== Rps13 Small ribosomal subunit protein uS15 in Rattus norvegicus ==

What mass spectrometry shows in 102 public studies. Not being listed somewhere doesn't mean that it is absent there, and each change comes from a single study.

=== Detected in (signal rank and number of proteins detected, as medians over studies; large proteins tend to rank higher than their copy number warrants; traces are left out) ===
* submandibular gland — #49 of 4700 (1 study)
* cultured neuronal cells — #95 of 6300 (1 study)
* heart primordium — #110 of 7200 (1 study)
* RCS cells — #83 of 3400 (1 study)
* INS-1 832/13 cells — #90 of 3200 (1 study)
* primitive heart tube — #160 of 7100 (1 study)
* spleen — #130 of 2600 (1 study)
* cardiac fibroblasts — #130 of 2800 (1 study)
* bone marrow mesenchymal stromal cells — #280 of 7300 (1 study)
* astrocytes — #160 of 2200 (2 studies, 140 to 180)
* INS-1E cells — #300 of 6300 (2 studies, 56 to 540)
* testis — #220 of 3000 (4 studies, 140 to 350)
* oligodendrocyte precursor cells — #240 of 3400 (1 study)
* glomerulus — #320 of 6200 (1 study)
* ovary — #200 of 2400 (1 study)
* cardiomyocytes — #250 of 3500 (4 studies, 120 to 1000)
* PC12 cells — #260 of 3600 (3 studies, 200 to 510)
* lung — #320 of 5100 (3 studies, 200 to 370)
* thymus — #280 of 3800 (1 study)
* atrial cardiomyocytes — #300 of 4400 (1 study)
* prostate — #290 of 3900 (1 study)
* INS-1 cells — #340 of 5000 (1 study)
* kidney — #330 of 4000 (6 studies, 240 to 560)
* kidney tubules — #420 of 5900 (1 study)
* liver — #300 of 2900 (12 studies, middle half 160 to 490)
* cortical neurons — #400 of 4700 (1 study)
* heart ventricle — #280 of 2100 (1 study)
* skeletal muscle — #320 of 2600 (2 studies, 240 to 410)
* C6 cells — #210 of 1100 (2 studies, 130 to 300)
* primary hepatocytes — #310 of 2200 (1 study)
* periodontal ligament — #170 of 600 (1 study)
* trigeminal ganglion — #490 of 4800 (1 study)
* tendon — #110 of 220 (1 study)
* biotube graft — #320 of 1600 (1 study)
* NR8383 cells — #500 of 3700 (2 studies, 180 to 810)
* ependymal cells — #320 of 1100 (1 study)
* blood — #360 of 1400 (1 study)
* brain — #550 of 3000 (8 studies, middle half 410 to 660)
* cardiomyocyte-neuron co-culture — #500 of 2500 (1 study)
* frontal cortex — #790 of 5800 (2 studies, 620 to 950)
* heart — #490 of 2100 (12 studies, middle half 450 to 580)
* neurointermediate lobe of pituitary — #960 of 7400 (2 studies, 920 to 1000)
* cerebellum molecular layer — #810 of 5100 (1 study)
* nucleus accumbens — #890 of 5900 (2 studies, 660 to 1100)
* muscle — #480 of 1400 (1 study)
* cerebellar white matter — #900 of 4900 (1 study)
* colon — #600 of 1800 (1 study)
* medial amygdala — #950 of 4500 (1 study)
* spinal cord — #1100 of 5500 (4 studies, 620 to 2200)
* liver microtissues — #450 of 880 (1 study)
* hippocampus — #1000 of 4600 (8 studies, middle half 820 to 1200)
* neocortex — #960 of 3300 (1 study)
* cochlea — #820 of 2000 (1 study)
* right ventricle — #630 of 1000 (1 study)
* heart left ventricle — #1200 of 3300 (4 studies, 350 to 1600)
* plantaris muscle — #760 of 1100 (1 study)
* lateral septum — #1500 of 3800 (1 study)
* medial prefrontal cortex — #2300 of 4500 (1 study)

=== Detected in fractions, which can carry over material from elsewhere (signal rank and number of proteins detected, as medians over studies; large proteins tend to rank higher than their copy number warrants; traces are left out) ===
* INS-1E cells, membranes — #31 of 9300 (1 study)
* INS-1E cells, nucleus — #51 of 9300 (1 study)
* liver, microsomes — #69 of 5400 (1 study)
* INS-1E cells, cytoplasm — #160 of 6800 (1 study)
* spermatids, manchette — #200 of 1700 (1 study)
* brain, synaptic vesicles — #440 of 3200 (1 study)
* cultured neuronal cells, culture medium — #480 of 2900 (1 study)
* PC12 cells, culture medium — #470 of 1900 (1 study)
* right ventricle, mitochondria — #560 of 2500 (1 study)
* frontal cortex, synaptosomes — #1000 of 6700 (1 study)
* hippocampus, synaptoneurosomes — #1000 of 3800 (1 study)

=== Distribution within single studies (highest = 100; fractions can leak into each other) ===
* liver 100, spleen 62, skeletal muscle 54, testis 52, down to heart 31
* liver 100, testis 72, kidney 67, brain 44
* fractions of INS-1E cells: nucleus 100, membranes 58, whole 55, cytoplasm 33

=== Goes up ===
* myocardial infarction vs sham operation, 15 days after operation, in heart tissue of rats: 1.6× (n=3)

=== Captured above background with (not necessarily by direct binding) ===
* Lys63-ubiquitin pull-down vs control pull-down, in pull-downs from primary rat cortical neuron cultures: 23× (n=3)
* Cypher-BioID2 pull-down vs BioID2 alone, in streptavidin pull-downs of biotinylated proteins from neonatal rat ventricular cardiomyocytes expressing BioID2: 3.1× (n=3)

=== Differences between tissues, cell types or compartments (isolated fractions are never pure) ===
* brain vs liver, in Rattus norvegicus: 2.3× lower (n=3)
* defect callus with scaffold vs contralateral bone, diabetic rats, 21 days, in femoral bone tissue of rats: 2.1× higher (n=4)
* cytoplasm vs total lysate, in Rattus norvegicus INS-1E cells: 2.1× lower (n=3)
* nucleus vs total lysate, in Rattus norvegicus INS-1E cells: 1.7× higher (n=3)
* kidney vs liver, in Rattus norvegicus: 1.5× lower (n=3)
* liver vs brain, in Rattus norvegicus: 2.8× higher (n=8, technical repeats)
* skeletal muscle vs liver, both fresh frozen, in Rattus norvegicus: 3.6× lower (n=4)
* skeletal muscle vs heart, in Rattus norvegicus: 2.1× higher (n=8, technical repeats)
* testis vs liver, both fresh frozen, in Rattus norvegicus: 1.7× lower (n=4)